# IPO7 – Importin 7 in Chlorocebus sabaeus

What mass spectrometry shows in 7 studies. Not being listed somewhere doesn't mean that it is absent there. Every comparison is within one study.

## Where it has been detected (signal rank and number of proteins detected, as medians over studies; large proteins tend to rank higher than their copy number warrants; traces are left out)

- Vero E6 cells (Chlorocebus sabaeus with Severe acute respiratory syndrome coronavirus 2)  #470 of 2900 (6 studies, 300 to 1400)
- COS-7 cells  #880 of 7900 (1 study)
- Vero E6 cells  #910 of 5100 (2 studies, 510 to 1300)